== Plasmodium falciparum non-specific serine/threonine protein kinase (PF3D7_0902200) ==

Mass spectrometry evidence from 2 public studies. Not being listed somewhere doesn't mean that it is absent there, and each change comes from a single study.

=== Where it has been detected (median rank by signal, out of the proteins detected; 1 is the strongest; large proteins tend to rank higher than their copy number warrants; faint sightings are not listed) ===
* cultured cells  rank 2300 of 4100 (1 study)
* asexual blood stage (Plasmodium falciparum with Homo sapiens)  rank 2900 of 5900 (1 study)
* gametocytes  rank 2900 of 4300 (1 study)

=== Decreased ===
* Plasmodium falciparum IGP2 gametocytes in cultured human red blood cells | DPL deletion vs wild type, day 6 | 1.6-fold (n=4)